## Partners of a dsRNA-binding-deficient ADAR1 p110 mutant in human Flp-In T-REx 293 cells

ADAR1 binds double-stranded RNA through three dsRNA-binding domains and edits adenosine to inosine. In the EAA mutant, lysines in these domains are replaced so that the protein can no longer bind dsRNA, which separates RNA-dependent from RNA-independent partners. The Strep II-tagged p110 EAA mutant was pulled down from untreated human Flp-In T-REx 293 cells and compared with a Strep-tagged GFP control.

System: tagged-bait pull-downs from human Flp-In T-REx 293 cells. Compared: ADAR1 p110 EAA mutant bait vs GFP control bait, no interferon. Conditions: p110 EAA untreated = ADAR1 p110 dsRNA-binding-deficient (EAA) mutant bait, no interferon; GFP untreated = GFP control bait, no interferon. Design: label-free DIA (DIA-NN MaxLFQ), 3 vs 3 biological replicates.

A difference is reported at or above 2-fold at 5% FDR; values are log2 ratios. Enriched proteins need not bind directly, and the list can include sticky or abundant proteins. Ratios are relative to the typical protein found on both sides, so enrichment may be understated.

Of 1990 proteins tested, 74 were enriched.

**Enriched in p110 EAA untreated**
gene name,protein,log2 fold change
RPL22L1,Ribosomal protein eL22-like,+5.6
CAD,Multifunctional protein CAD,+4.2
ERLIN2,Erlin-2,+3.4
CPVL,Probable serine carboxypeptidase CPVL,+3.1
BAG2,BAG family molecular chaperone regulator 2,+3.1
USP9X,Ubiquitin carboxyl-terminal hydrolase 9X,+2.7
SPNS1,Protein spinster homolog 1,+2.6
SMC1A,Structural maintenance of chromosomes protein 1A,+2.6
STUB1,E3 ubiquitin-protein ligase CHIP,+2.3
SMC3,Structural maintenance of chromosomes protein 3,+2.2
MAP4,Microtubule-associated protein 4,+2.2
SLC16A1,Monocarboxylate transporter 1,+2.2
SLC25A21,Mitochondrial 2-oxodicarboxylate carrier,+2.1
TMX3,Protein disulfide-isomerase TMX3,+2.1
HSPA2,Heat shock-related 70 kDa protein 2,+2.1
DYNC1H1,Cytoplasmic dynein 1 heavy chain 1,+2.1
RCN2,Reticulocalbin-2,+2.0
RHOT1,Mitochondrial Rho GTPase 1,+2.0
P4HA1,Prolyl 4-hydroxylase subunit alpha-1,+1.9
HSPA6,Heat shock 70 kDa protein 6,+1.9
HSPA1A/HSPA1B,Heat shock 70 kDa protein 1A,+1.9
PRKDC,DNA-dependent protein kinase catalytic subunit,+1.9
AP3M1,AP-3 complex subunit mu-1,+1.9
ATP1A1,Sodium/potassium-transporting ATPase subunit alpha-1,+1.8
PXMP2,Peroxisomal membrane protein 2,+1.7
SLC7A5,Large neutral amino acids transporter small subunit 1,+1.7
HSPA1L,Heat shock 70 kDa protein 1-like,+1.7
ATP2A2,Sarcoplasmic/endoplasmic reticulum calcium ATPase 2,+1.7
EIF4G1,Eukaryotic translation initiation factor 4 gamma 1,+1.7
PGAM5,"Serine/threonine-protein phosphatase PGAM5, mitochondrial",+1.6
RHOT2,Mitochondrial Rho GTPase 2,+1.6
SNRNP70,U1 small nuclear ribonucleoprotein 70 kDa,+1.6
NME3,Nucleoside diphosphate kinase 3,+1.6
TOR1AIP2,Torsin-1A-interacting protein 2,+1.5
ARL1,ADP-ribosylation factor-like protein 1,+1.5
SLC25A11,Mitochondrial 2-oxoglutarate/malate carrier protein,+1.5
TIMM21,Mitochondrial import inner membrane translocase subunit Tim21,+1.5
ATP2A1/ATP2A2,Sarcoplasmic/endoplasmic reticulum calcium ATPase 1,+1.4
PFKL,"ATP-dependent 6-phosphofructokinase, liver type",+1.4
KRT18,"Keratin, type I cytoskeletal 18",+1.4
AIFM1,"Apoptosis-inducing factor 1, mitochondrial",+1.3
RPL35A,Large ribosomal subunit protein eL33,+1.3
TIMM50,Mitochondrial import inner membrane translocase subunit TIM50,+1.2
RPL6,Large ribosomal subunit protein eL6,+1.2

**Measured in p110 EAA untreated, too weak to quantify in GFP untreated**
symbol,protein,replicates detected
ADAR,Double-stranded RNA-specific adenosine deaminase,3/3
SLC25A15,Mitochondrial ornithine transporter 1,3/3
BAG5,BAG family molecular chaperone regulator 5,3/3
KDELR2,ER lumen protein-retaining receptor 2,3/3
ERLIN1,Erlin-1,3/3
FKBP11,Peptidyl-prolyl cis-trans isomerase FKBP11,3/3
NUP210,Nuclear pore membrane glycoprotein 210,3/3
SLC25A18/SLC25A22,Mitochondrial glutamate carrier 2,3/3
PLPP6,Polyisoprenoid diphosphate/phosphate phosphohydrolase PLPP6,3/3
MOB4,MOB-like protein phocein,3/3
SEC16A,Protein transport protein Sec16A,3/3
WDR36,WD repeat-containing protein 36,3/3
OSGEP,tRNA N6-adenosine threonylcarbamoyltransferase,3/3
PHKG2,"Phosphorylase b kinase gamma catalytic chain, liver/testis isoform",3/3
EEF1E1,Eukaryotic translation elongation factor 1 epsilon-1,3/3
ERCC2,General transcription and DNA repair factor IIH helicase subunit XPD,3/3
SLC1A3,Excitatory amino acid transporter 1,3/3
PRPF31,U4/U6 small nuclear ribonucleoprotein Prp31,3/3
POLD3,DNA polymerase delta subunit 3,3/3
OCRL,Inositol polyphosphate 5-phosphatase OCRL,3/3
USP10,Ubiquitin carboxyl-terminal hydrolase 10,3/3
TELO2,Telomere length regulation protein TEL2 homolog,3/3
SUPT16H,FACT complex subunit SPT16,3/3
SKIC2,Superkiller complex protein 2,3/3
OSTC,Oligosaccharyltransferase complex subunit OSTC,3/3
LRWD1,Leucine-rich repeat and WD repeat-containing protein 1,3/3
POLR2A,DNA-directed RNA polymerase II subunit RPB1,3/3
SPINT2,Kunitz-type protease inhibitor 2,3/3
ELP3,Elongator complex protein 3,3/3
EPHX1,Epoxide hydrolase 1,3/3

Most ribosomal proteins and nucleolar factors are absent from the enriched set; the exception is RPL22L1, the top hit, and RPL6 rises only about twofold. Hsp70 chaperones (HSPA1A/HSPA1B, HSPA6, HSPA1L) and their cofactors BAG2 and STUB1 (CHIP) are enriched instead, which may mean the mutant protein is partly handled as a misfolded client. CAD, the cohesin subunits SMC1A and SMC3, and the ER membrane proteins ERLIN1 and ERLIN2 are also among the enriched proteins.